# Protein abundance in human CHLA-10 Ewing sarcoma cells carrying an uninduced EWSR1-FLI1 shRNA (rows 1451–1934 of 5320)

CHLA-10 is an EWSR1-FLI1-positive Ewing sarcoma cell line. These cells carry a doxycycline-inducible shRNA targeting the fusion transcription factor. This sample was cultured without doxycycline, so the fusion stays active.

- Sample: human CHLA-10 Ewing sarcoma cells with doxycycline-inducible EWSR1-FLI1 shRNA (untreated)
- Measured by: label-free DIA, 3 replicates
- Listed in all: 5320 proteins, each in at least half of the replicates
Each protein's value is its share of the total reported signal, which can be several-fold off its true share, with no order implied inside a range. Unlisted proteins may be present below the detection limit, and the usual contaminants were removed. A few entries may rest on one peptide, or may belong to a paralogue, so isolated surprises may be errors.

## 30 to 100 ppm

| Gene | Protein name |
| --- | --- |
| AAK1 | AP2-associated protein kinase 1 |
| AARS2 | Alanine--tRNA ligase, mitochondrial |
| ABCB7 | Iron-sulfur clusters transporter ABCB7, mitochondrial |
| ABCD3 | ATP-binding cassette sub-family D member 3 |
| ACAD9 | Complex I assembly factor ACAD9, mitochondrial |
| ACOT9 | Acyl-coenzyme A thioesterase 9, mitochondrial |
| ACSL3 | Fatty acid CoA ligase Acsl3 |
| ADNP | Activity-dependent neuroprotector homeobox protein |
| ADPRS | ADP-ribosylhydrolase ARH3 |
| ADRM1 | Proteasomal ubiquitin receptor ADRM1 |
| AFG3L2 | Mitochondrial inner membrane m-AAA protease component AFG3L2 |
| AHCYL2 | Adenosylhomocysteinase 3 |
| AHNAK2 | Protein AHNAK2 |
| AIDA | Axin interactor, dorsalization-associated protein |
| AIP | AH receptor-interacting protein |
| AKAP8 | A-kinase anchor protein 8 |
| ALDH1B1 | Aldehyde dehydrogenase X, mitochondrial |
| ALDH5A1 | Succinate-semialdehyde dehydrogenase, mitochondrial |
| ALDH6A1 | Methylmalonate-semialdehyde/malonate-semialdehyde dehydrogenase [acylating], mitochondrial |
| ANK3 | Ankyrin-3 |
| ANKFY1 | Rabankyrin-5 |
| ANKHD1 | Ankyrin repeat and KH domain-containing protein 1 |
| ANKRA2 | Ankyrin repeat family A protein 2 |
| APAF1 | Apoptotic protease-activating factor 1 |
| APEH | Acylamino-acid-releasing enzyme |
| APOO | MICOS complex subunit MIC26 |
| ARAP1 | Arf-GAP with Rho-GAP domain, ANK repeat and PH domain-containing protein 1 |
| ARHGAP1 | Rho GTPase-activating protein 1 |
| ARHGAP35 | Rho GTPase-activating protein 35 |
| ARMCX3 | Armadillo repeat-containing X-linked protein 3 |
| ASNS | Asparagine synthetase [glutamine-hydrolyzing] |
| ASS1 | Argininosuccinate synthase |
| ATAD2 | ATPase family AAA domain-containing protein 2 |
| ATP5MK | ATP synthase F(0) complex subunit k, mitochondrial |
| ATP6V1E1 | V-type proton ATPase subunit E 1 |
| ATP6V1G1 | V-type proton ATPase subunit G 1 |
| ATP6V1H | V-type proton ATPase subunit H |
| ATRX | Transcriptional regulator ATRX |
| ATXN2 | Ataxin-2 |
| BAG5 | BAG family molecular chaperone regulator 5 |
| BARD1 | BRCA1-associated RING domain protein 1 |
| BCAT1 | Branched-chain-amino-acid aminotransferase, cytosolic |
| BCCIP | BRCA2 and CDKN1A-interacting protein |
| BID | BH3-interacting domain death agonist |
| BIRC6 | Dual E2 ubiquitin-conjugating enzyme/E3 ubiquitin-protein ligase BIRC6 |
| BLVRA | Biliverdin reductase A |
| CACNA2D1 | Voltage-dependent calcium channel subunit alpha-2/delta-1 |
| CADM1 | Cell adhesion molecule 1 |
| CADM4 | Cell adhesion molecule 4 |
| CARM1 | Histone-arginine methyltransferase CARM1 |
| CCDC124 | Coiled-coil domain-containing protein 124 |
| CCDC47 | PAT complex subunit CCDC47 |
| CCDC6 | Coiled-coil domain-containing protein 6 |
| CCT6B | T-complex protein 1 subunit zeta-2 |
| CDC40 | Pre-mRNA-processing factor 17 |
| CDC73 | Parafibromin |
| CDK4 | Cyclin-dependent kinase 4 |
| CDKN2AIP | CDKN2A-interacting protein |
| CDV3 | Protein CDV3 homolog |
| CEP170 | Centrosomal protein of 170 kDa |
| CEP170B | Centrosomal protein of 170 kDa protein B |
| CHAMP1 | Chromosome alignment-maintaining phosphoprotein 1 |
| CHCHD3 | MICOS complex subunit MIC19 |
| CHD5 | Chromodomain-helicase-DNA-binding protein 5 |
| CHLSN | Protein cholesin |
| CHMP4B | Charged multivesicular body protein 4b |
| CHTOP | Chromatin target of PRMT1 protein |
| CLGN | Calmegin |
| CLPX | ATP-dependent clpX-like chaperone, mitochondrial |
| CLTA | Clathrin light chain A |
| CLUH | Clustered mitochondria protein homolog |
| CMBL | Carboxymethylenebutenolidase homolog |
| CNIH4 | Protein cornichon homolog 4 |
| CNN2 | Calponin-2 |
| CNP | 2',3'-cyclic-nucleotide 3'-phosphodiesterase |
| COLGALT1 | Procollagen galactosyltransferase 1 |
| COPS5 | COP9 signalosome complex subunit 5 |
| COPS8 | COP9 signalosome complex subunit 8 |
| CORO1B | Coronin-1B |
| COX6C | Cytochrome c oxidase subunit 6C |
| COX7A2 | Cytochrome c oxidase subunit 7A2, mitochondrial |
| CPSF2 | Cleavage and polyadenylation specificity factor subunit 2 |
| CPSF7 | Cleavage and polyadenylation specificity factor subunit 7 |
| CRNKL1 | Crooked neck-like protein 1 |
| CRYZ | Quinone oxidoreductase |
| CSK | Tyrosine-protein kinase CSK |
| CSNK2A2 | Casein kinase II subunit alpha' |
| CSTF1 | Cleavage stimulation factor subunit 1 |
| CTBP1 | C-terminal-binding protein 1 |
| CTPS2 | CTP synthase 2 |
| CUL2 | Cullin-2 |
| CUL5 | Cullin-5 |
| CYP4F22 | Ultra-long-chain fatty acid omega-hydroxylase |
| CYP51A1 | Lanosterol 14-alpha demethylase |
| DAD1 | Dolichyl-diphosphooligosaccharide--protein glycosyltransferase subunit DAD1 |
| DCAF7 | DDB1- and CUL4-associated factor 7 |
| DCPS | m7GpppX diphosphatase |
| DCTN4 | Dynactin subunit 4 |
| DDX19A | ATP-dependent RNA helicase DDX19A |
| DENND4A | C-myc promoter-binding protein |
| DENR | Density-regulated protein |
| DERL1 | Derlin-1 |
| DFFA | DNA fragmentation factor subunit alpha |
| DHX29 | ATP-dependent RNA helicase DHX29 |
| DHX37 | Probable ATP-dependent RNA helicase DHX37 |
| DIP2A | Disco-interacting protein 2 homolog A |
| DIP2B | Disco-interacting protein 2 homolog B |
| DMD | Dystrophin |
| DNAJC10 | DnaJ homolog subfamily C member 10 |
| DNAJC11 | DnaJ homolog subfamily C member 11 |
| DNAJC2 | DnaJ homolog subfamily C member 2 |
| DNAJC7 | DnaJ homolog subfamily C member 7 |
| DNAJC8 | DnaJ homolog subfamily C member 8 |
| DNAJC9 | DnaJ homolog subfamily C member 9 |
| DNPEP | Aspartyl aminopeptidase |
| DNTTIP2 | Deoxynucleotidyltransferase terminal-interacting protein 2 |
| DOHH | Deoxyhypusine hydroxylase |
| DPP8 | Dipeptidyl peptidase 8 |
| DRG1 | Developmentally-regulated GTP-binding protein 1 |
| DTYMK | Thymidylate kinase |
| DUT | Deoxyuridine 5'-triphosphate nucleotidohydrolase, mitochondrial |
| ECHDC1 | Ethylmalonyl-CoA decarboxylase |
| EDF1 | Endothelial differentiation-related factor 1 |
| EEF1E1 | Eukaryotic translation elongation factor 1 epsilon-1 |
| EEF2K | Eukaryotic elongation factor 2 kinase |
| EHHADH | Peroxisomal bifunctional enzyme |
| EHMT2 | Histone-lysine N-methyltransferase EHMT2 |
| EIF2AK2 | Interferon-induced, double-stranded RNA-activated protein kinase |
| EIF2B3 | Translation initiation factor eIF2B subunit gamma |
| EIF2B4 | Translation initiation factor eIF2B subunit delta |
| EIF4E | Eukaryotic translation initiation factor 4E |
| EIF4G3 | Eukaryotic translation initiation factor 4 gamma 3 |
| ELAC2 | Zinc phosphodiesterase ELAC protein 2 |
| ELP2 | Elongator complex protein 2 |
| ENAH | Protein enabled homolog |
| ENOPH1 | Enolase-phosphatase E1 |
| ENSA | Alpha-endosulfine |
| ERH | Enhancer of rudimentary homolog |
| ERLIN2 | Erlin-2 |
| EXD2 | Exonuclease 3'-5' domain-containing protein 2 |
| EXOC4 | Exocyst complex component 4 |
| EXOSC9 | Exosome complex component RRP45 |
| FAF1 | FAS-associated factor 1 |
| FAM98B | Protein FAM98B |
| FKBP5 | Peptidyl-prolyl cis-trans isomerase FKBP5 |
| FKBP8 | Peptidyl-prolyl cis-trans isomerase FKBP8 |
| FLAD1 | FAD synthase |
| FLNC | Filamin-C |
| FOCAD | Focadhesin |
| FOXK1 | Forkhead box protein K1 |
| FTO | Alpha-ketoglutarate-dependent dioxygenase FTO |
| GALNT2 | Polypeptide N-acetylgalactosaminyltransferase 2 |
| GAR1 | H/ACA ribonucleoprotein complex subunit 1 |
| GBA1 | Lysosomal acid glucosylceramidase |
| GFUS | GDP-L-fucose synthase |
| GIGYF2 | GRB10-interacting GYF protein 2 |
| GIMAP4 | GTPase IMAP family member 4 |
| GIPC1 | PDZ domain-containing protein GIPC1 |
| GIT2 | ARF GTPase-activating protein GIT2 |
| GLUD1 | Glutamate dehydrogenase 1, mitochondrial |
| GLUL | Glutamine synthetase |
| GMPR2 | GMP reductase 2 |
| GNG5 | Guanine nucleotide-binding protein G(I)/G(S)/G(O) subunit gamma-5 |
| GNL3 | Guanine nucleotide-binding protein-like 3 |
| GNS | N-acetylglucosamine-6-sulfatase |
| GOLGA4 | Golgin subfamily A member 4 |
| GOLIM4 | Golgi integral membrane protein 4 |
| GORASP2 | Golgi reassembly-stacking protein 2 |
| GOT1 | Aspartate aminotransferase, cytoplasmic |
| GPATCH4 | G patch domain-containing protein 4 |
| GRSF1 | G-rich sequence factor 1 |
| GSS | Glutathione synthetase |
| GSTM1 | Glutathione S-transferase Mu 1 |
| GTF2B | Transcription initiation factor IIB |
| GTF2F1 | General transcription factor IIF subunit 1 |
| GTF2F2 | General transcription factor IIF subunit 2 |
| GTPBP1 | GTP-binding protein 1 |
| GYS1 | Glycogen [starch] synthase, muscle |
| HBS1L | HBS1-like protein |
| HCCS | Holocytochrome c-type synthase |
| HDGFL2 | Hepatoma-derived growth factor-related protein 2 |
| HDHD5 | Haloacid dehalogenase-like hydrolase domain-containing 5 |
| HEATR1 | HEAT repeat-containing protein 1 |
| HGS | Hepatocyte growth factor-regulated tyrosine kinase substrate |
| HIBCH | 3-hydroxyisobutyryl-CoA hydrolase, mitochondrial |
| HM13 | Signal peptide peptidase |
| HNRNPLL | Heterogeneous nuclear ribonucleoprotein L-like |
| HSD17B4 | Peroxisomal multifunctional enzyme type 2 |
| HSPA6 | Heat shock 70 kDa protein 6 |
| HSPBP1 | Hsp70-binding protein 1 |
| IDE | Insulin-degrading enzyme |
| IDH3B | Isocitrate dehydrogenase [NAD] subunit beta, mitochondrial |
| IFT25 | Intraflagellar transport protein 25 homolog |
| IK | Protein Red |
| INF2 | Inverted formin-2 |
| INTS2 | Integrator complex subunit 2 |
| INTS9 | Integrator complex subunit 9 |
| IRF2BP2 | Interferon regulatory factor 2-binding protein 2 |
| IRGQ | Immunity-related GTPase family Q protein |
| ITGB6 | Integrin beta-6 |
| ITPA | Inosine triphosphate pyrophosphatase |
| ITPR2 | Inositol 1,4,5-trisphosphate-gated calcium channel ITPR2 |
| KANK2 | KN motif and ankyrin repeat domain-containing protein 2 |
| KIAA1217 | Sickle tail protein homolog |
| KIF2A | Kinesin-like protein KIF2A |
| KLHL7 | Kelch-like protein 7 |
| KMT2A | Histone-lysine N-methyltransferase 2A |
| KPNA6 | Importin subunit alpha-7 |
| KRR1 | KRR1 small subunit processome component homolog |
| LAMP2 | Lysosome-associated membrane glycoprotein 2 |
| LANCL2 | LanC-like protein 2 |
| LAS1L | Ribosomal biogenesis protein LAS1L |
| LIG1 | DNA ligase 1 |
| LPCAT1 | Lysophosphatidylcholine acyltransferase 1 |
| LRATD2 | Protein LRATD2 |
| LSM14B | Protein LSM14 homolog B |
| LSM2 | U6 snRNA-associated Sm-like protein LSm2 |
| LYPLA1 | Acyl-protein thioesterase 1 |
| LYPLA2 | Acyl-protein thioesterase 2 |
| LZIC | Protein LZIC |
| M6PR | Cation-dependent mannose-6-phosphate receptor |
| MAGED2 | Melanoma-associated antigen D2 |
| MAP2K2 | Dual specificity mitogen-activated protein kinase kinase 2 |
| MAP7D1 | MAP7 domain-containing protein 1 |
| MAPK14 | Mitogen-activated protein kinase 14 |
| MAST4 | Microtubule-associated serine/threonine-protein kinase 4 |
| MCCC2 | Methylcrotonoyl-CoA carboxylase beta chain, mitochondrial |
| MECP2 | Methyl-CpG-binding protein 2 |
| MFN1 | Mitofusin-1 |
| MRE11 | Double-strand break repair protein MRE11 |
| MRPL11 | Large ribosomal subunit protein uL11m |
| MRPL19 | Large ribosomal subunit protein bL19m |
| MRPL2 | Large ribosomal subunit protein uL2m |
| MRPL37 | Large ribosomal subunit protein mL37 |
| MRPL4 | Large ribosomal subunit protein uL4m |
| MRPS34 | Small ribosomal subunit protein mS34 |
| MRPS9 | Small ribosomal subunit protein uS9m |
| MRTO4 | mRNA turnover protein 4 homolog |
| MTMR6 | Phosphatidylinositol-3,5-bisphosphate 3-phosphatase MTMR6 |
| MTOR | Serine/threonine-protein kinase mTOR |
| MTX1 | Metaxin-1 |
| MYG1 | MYG1 exonuclease |
| MYH14 | Myosin-14 |
| MYO7A | Unconventional myosin-VIIa |
| MYO9B | Unconventional myosin-IXb |
| NAGK | N-acetyl-D-glucosamine kinase |
| NCAPG | Condensin complex subunit 3 |
| NCOA5 | Nuclear receptor coactivator 5 |
| NCOR2 | Nuclear receptor corepressor 2 |
| NCSTN | Nicastrin |
| NDUFB10 | NADH dehydrogenase [ubiquinone] 1 beta subcomplex subunit 10 |
| NDUFB9 | NADH dehydrogenase [ubiquinone] 1 beta subcomplex subunit 9 |
| NDUFS7 | NADH dehydrogenase [ubiquinone] iron-sulfur protein 7, mitochondrial |
| NDUFS8 | NADH dehydrogenase [ubiquinone] iron-sulfur protein 8, mitochondrial |
| NDUFV2 | NADH dehydrogenase [ubiquinone] flavoprotein 2, mitochondrial |
| NELFB | Negative elongation factor B |
| NELFE | Negative elongation factor E |
| NGFR | Tumor necrosis factor receptor superfamily member 16 |
| NHLRC2 | NHL repeat-containing protein 2 |
| NIBAN2 | Protein Niban 2 |
| NIN | Ninein |
| NIT1 | Deaminated glutathione amidase |
| NRBP1 | Nuclear receptor-binding protein |
| NTPCR | Cancer-related nucleoside-triphosphatase |
| NUCB1 | Nucleobindin-1 |
| NUDCD3 | NudC domain-containing protein 3 |
| NUDT1 | Oxidized purine nucleoside triphosphate hydrolase |
| NUDT4 | Diphosphoinositol polyphosphate phosphohydrolase 2 |
| NUP160 | Nuclear pore complex protein Nup160 |
| NUP43 | Nucleoporin Nup43 |
| NUP54 | Nucleoporin p54 |
| OR1M1 | Olfactory receptor 1M1 |
| OSBP | Oxysterol-binding protein 1 |
| OSGEP | tRNA N6-adenosine threonylcarbamoyltransferase |
| PABPC4 | Polyadenylate-binding protein 4 |
| PAF1 | RNA polymerase II-associated factor 1 homolog |
| PALLD | Palladin |
| PALS2 | Protein PALS2 |
| PAPOLA | Poly(A) polymerase alpha |
| PARN | Poly(A)-specific ribonuclease PARN |
| PARP9 | Protein mono-ADP-ribosyltransferase PARP9 |
| PBK | Lymphokine-activated killer T-cell-originated protein kinase |
| PCBD2 | Pterin-4-alpha-carbinolamine dehydratase 2 |
| PDCD6 | Programmed cell death protein 6 |
| PDE12 | 2',5'-phosphodiesterase 12 |
| PDRG1 | p53 and DNA damage-regulated protein 1 |
| PDXK | Pyridoxal kinase |
| PEPD | Xaa-Pro dipeptidase |
| PES1 | Pescadillo homolog |
| PGAM4 | Probable phosphoglycerate mutase 4 |
| PGP | Glycerol-3-phosphate phosphatase |
| PGRMC2 | Membrane-associated progesterone receptor component 2 |
| PHF6 | PHD finger protein 6 |
| PHIP | PH-interacting protein |
| PIK3C3 | Phosphatidylinositol 3-kinase catalytic subunit type 3 |
| PIN4 | Peptidyl-prolyl cis-trans isomerase NIMA-interacting 4 |
| PITPNA | Phosphatidylinositol transfer protein alpha isoform |
| PKN1 | Serine/threonine-protein kinase N1 |
| PLPBP | Pyridoxal phosphate homeostasis protein |
| PLRG1 | Pleiotropic regulator 1 |
| PM20D2 | Xaa-Arg dipeptidase |
| POLD1 | DNA polymerase delta catalytic subunit |
| POLDIP3 | Polymerase delta-interacting protein 3 |
| POLR2E | DNA-directed RNA polymerases I, II, and III subunit RPABC1 |
| PPCS | Phosphopantothenate--cysteine ligase |
| PPID | Peptidyl-prolyl cis-trans isomerase D |
| PPIG | Peptidyl-prolyl cis-trans isomerase G |
| PPIL4 | Peptidyl-prolyl cis-trans isomerase-like 4 |
| PPM1B | Protein phosphatase 1B |
| PPP1CA | Serine/threonine-protein phosphatase PP1-alpha catalytic subunit |
| PPP1CB | Serine/threonine-protein phosphatase PP1-beta catalytic subunit |
| PPP1R12A | Protein phosphatase 1 regulatory subunit 12A |
| PPP2R5D | Serine/threonine-protein phosphatase 2A 56 kDa regulatory subunit delta isoform |
| PPP6R3 | Serine/threonine-protein phosphatase 6 regulatory subunit 3 |
| PSMB6 | Proteasome subunit beta type-6 |
| PTCD3 | Small ribosomal subunit protein mS39 |
| PTK2B | Protein-tyrosine kinase 2-beta |
| PTPN1 | Tyrosine-protein phosphatase non-receptor type 1 |
| PUM3 | Pumilio homolog 3 |
| PWP1 | Periodic tryptophan protein 1 homolog |
| PYM1 | Partner of Y14 and mago |
| QDPR | Dihydropteridine reductase |
| QRICH1 | Transcriptional regulator QRICH1 |
| RAB13 | Ras-related protein Rab-13 |
| RAB1A | Ras-related protein Rab-1A |
| RAB5B | Ras-related protein Rab-5B |
| RABEP1 | Rab GTPase-binding effector protein 1 |
| RABGAP1 | Rab GTPase-activating protein 1 |
| RABGGTB | Geranylgeranyl transferase type-2 subunit beta |
| RAE1 | mRNA export factor RAE1 |
| RALA | Ras-related protein Ral-A |
| RALGAPB | Ral GTPase-activating protein subunit beta |
| RBBP5 | Retinoblastoma-binding protein 5 |
| RBM12B | RNA-binding protein 12B |
| RBM26 | RNA-binding protein 26 |
| RBM28 | RNA-binding protein 28 |
| RBMX | RNA-binding motif protein, X chromosome |
| RCN2 | Reticulocalbin-2 |
| RCOR1 | REST corepressor 1 |
| RECQL5 | ATP-dependent DNA helicase Q5 |
| RELA | Transcription factor p65 |
| RFC2 | Replication factor C subunit 2 |
| RFC4 | Replication factor C subunit 4 |
| RHOA | Transforming protein RhoA |
| RIC8A | Chaperone Ric-8A |
| RIF1 | Telomere-associated protein RIF1 |
| ROCK2 | Rho-associated protein kinase 2 |
| RPL37A | Large ribosomal subunit protein eL43 |
| RPRD1B | Regulation of nuclear pre-mRNA domain-containing protein 1B |
| RPS27A | Ubiquitin-ribosomal protein eS31 fusion protein |
| RRP1 | Ribosomal RNA processing protein 1 homolog A |
| RRS1 | Ribosome biogenesis regulatory protein homolog |
| RSU1 | Ras suppressor protein 1 |
| SAFB2 | Scaffold attachment factor B2 |
| SAMHD1 | Deoxynucleoside triphosphate triphosphohydrolase SAMHD1 |
| SAP18 | Histone deacetylase complex subunit SAP18 |
| SARM1 | NAD(+) hydrolase SARM1 |
| SARS2 | Serine--tRNA ligase, mitochondrial |
| SBDS | Ribosome maturation protein SBDS |
| SCFD1 | Sec1 family domain-containing protein 1 |
| SCYL1 | N-terminal kinase-like protein |
| SDHB | Succinate dehydrogenase [ubiquinone] iron-sulfur subunit, mitochondrial |
| SEC23IP | SEC23-interacting protein |
| SEC61B | Protein transport protein Sec61 subunit beta |
| SEH1L | Nucleoporin SEH1 |
| SELENBP1 | Methanethiol oxidase |
| SF3B6 | Splicing factor 3B subunit 6 |
| SH3BP4 | SH3 domain-binding protein 4 |
| SH3GLB1 | Endophilin-B1 |
| SH3PXD2B | SH3 and PX domain-containing protein 2B |
| SHROOM3 | Protein Shroom3 |
| SKIC2 | Superkiller complex protein 2 |
| SLC16A1 | Monocarboxylate transporter 1 |
| SLC20A2 | Sodium-dependent phosphate transporter 2 |
| SLC25A11 | Mitochondrial 2-oxoglutarate/malate carrier protein |
| SLC25A13 | Electrogenic aspartate/glutamate antiporter SLC25A13, mitochondrial |
| SLC27A4 | Long-chain fatty acid transport protein 4 |
| SLIT2 | Slit homolog 2 protein |
| SMARCE1 | SWI/SNF-related matrix-associated actin-dependent regulator of chromatin subfamily E member 1 |
| SNW1 | SNW domain-containing protein 1 |
| SNX1 | Sorting nexin-1 |
| SNX12 | Sorting nexin-12 |
| SNX18 | Sorting nexin-18 |
| SNX2 | Sorting nexin-2 |
| SNX3 | Sorting nexin-3 |
| SNX9 | Sorting nexin-9 |
| SORL1 | Sortilin-related receptor |
| SOS1 | Son of sevenless homolog 1 |
| SPART | Spartin |
| SPN | Leukosialin |
| SPTBN2 | Spectrin beta chain, non-erythrocytic 2 |
| SRI | Sorcin |
| SRRM1 | Serine/arginine repetitive matrix protein 1 |
| SRSF10 | Serine/arginine-rich splicing factor 10 |
| SRSF4 | Serine/arginine-rich splicing factor 4 |
| SRSF5 | Serine/arginine-rich splicing factor 5 |
| STAG2 | Cohesin subunit SA-2 |
| STK39 | STE20/SPS1-related proline-alanine-rich protein kinase |
| STK4 | Serine/threonine-protein kinase 4 |
| STRBP | Spermatid perinuclear RNA-binding protein |
| STX12 | Syntaxin-12 |
| STXBP1 | Syntaxin-binding protein 1 |
| SUCLA2 | Succinate--CoA ligase [ADP-forming] subunit beta, mitochondrial |
| SUCLG2 | Succinate--CoA ligase [GDP-forming] subunit beta, mitochondrial |
| SUN2 | SUN domain-containing protein 2 |
| SYMPK | Symplekin |
| SYNM | Synemin |
| TATDN1 | Deoxyribonuclease TATDN1 |
| TBC1D15 | TBC1 domain family member 15 |
| TBC1D9B | TBC1 domain family member 9B |
| TBCE | Tubulin-specific chaperone E |
| TEX10 | Testis-expressed protein 10 |
| THOC1 | THO complex subunit 1 |
| TIA1 | Cytotoxic granule associated RNA binding protein TIA1 |
| TJP2 | Tight junction protein 2 |
| TLE3 | Transducin-like enhancer protein 3 |
| TLR2 | Toll-like receptor 2 |
| TMED2 | Transmembrane emp24 domain-containing protein 2 |
| TMEM205 | Transmembrane protein 205 |
| TMEM30A | Cell cycle control protein 50A |
| TMEM43 | Transmembrane protein 43 |
| TMEM63A | Mechanosensitive cation channel TMEM63A |
| TMOD3 | Tropomodulin-3 |
| TMX1 | Thioredoxin-related transmembrane protein 1 |
| TNRC6A | Trinucleotide repeat-containing gene 6A protein |
| TOR1AIP1 | Torsin-1A-interacting protein 1 |
| TPD52 | Tumor protein D52 |
| TPT1 | Translationally-controlled tumor protein |
| TRIP11 | Thyroid receptor-interacting protein 11 |
| TRMT1 | tRNA (guanine(26)-N(2))-dimethyltransferase |
| TRMT112 | Multifunctional methyltransferase subunit TRM112-like protein |
| TSNAX | Translin-associated protein X |
| TUBA4A | Tubulin alpha-4A chain |
| TUT7 | Terminal uridylyltransferase 7 |
| TWF2 | Twinfilin-2 |
| TXNDC5 | Thioredoxin domain-containing protein 5 |
| TYMS | Thymidylate synthase |
| TYRP1 | 5,6-dihydroxyindole-2-carboxylic acid oxidase |
| UBE3A | Ubiquitin-protein ligase E3A |
| UBE4B | Ubiquitin conjugation factor E4 B |
| UBFD1 | Ubiquitin domain-containing protein UBFD1 |
| UBQLN1 | Ubiquilin-1 |
| UBR5 | E3 ubiquitin-protein ligase UBR5 |
| UBXN7 | UBX domain-containing protein 7 |
| UFL1 | E3 UFM1-protein ligase 1 |
| UFM1 | Ubiquitin-fold modifier 1 |
| UGP2 | UTP--glucose-1-phosphate uridylyltransferase |
| UQCRFS1 | Cytochrome b-c1 complex subunit Rieske, mitochondrial |
| UROD | Uroporphyrinogen decarboxylase |
| USP11 | Ubiquitin carboxyl-terminal hydrolase 11 |
| USP24 | Ubiquitin carboxyl-terminal hydrolase 24 |
| USP4 | Ubiquitin carboxyl-terminal hydrolase 4 |
| USP8 | Ubiquitin carboxyl-terminal hydrolase 8 |
| UTP11 | Probable U3 small nucleolar RNA-associated protein 11 |
| UTP20 | Small subunit processome component 20 homolog |
| VAC14 | Protein VAC14 homolog |
| VAMP3 | Vesicle-associated membrane protein 3 |
| VAPB | Vesicle-associated membrane protein-associated protein B/C |
| VAV2 | Guanine nucleotide exchange factor VAV2 |
| VILL | Villin-like protein |
| VPS13C | Intermembrane lipid transfer protein VPS13C |
| VPS26A | Vacuolar protein sorting-associated protein 26A |
| VPS29 | Vacuolar protein sorting-associated protein 29 |
| VPS4B | Vacuolar protein sorting-associated protein 4B |
| VRK2 | Serine/threonine-protein kinase VRK2 |
| WASHC5 | WASH complex subunit 5 |
| WBP11 | WW domain-binding protein 11 |
| WDR12 | Ribosome biogenesis protein WDR12 |
| WDR44 | WD repeat-containing protein 44 |
| WDR45 | WD repeat domain phosphoinositide-interacting protein 4 |
| WDR5 | WD repeat-containing protein 5 |
| WDR82 | WD repeat-containing protein 82 |
| XPNPEP1 | Xaa-Pro aminopeptidase 1 |
| YBX3 | Y-box-binding protein 3 |
| YTHDF2 | YTH domain-containing family protein 2 |
| ZC3H18 | Zinc finger CCCH domain-containing protein 18 |
| ZC3H4 | Zinc finger CCCH domain-containing protein 4 |
| ZFR | Zinc finger RNA-binding protein |
| ZMPSTE24 | CAAX prenyl protease 1 homolog |
| ZNF207 | BUB3-interacting and GLEBS motif-containing protein ZNF207 |
| ZNF428 | Zinc finger protein 428 |
| ZNF512 | Zinc finger protein 512 |
| ZNF638 | Zinc finger protein 638 |
| ZW10 | Centromere/kinetochore protein zw10 homolog |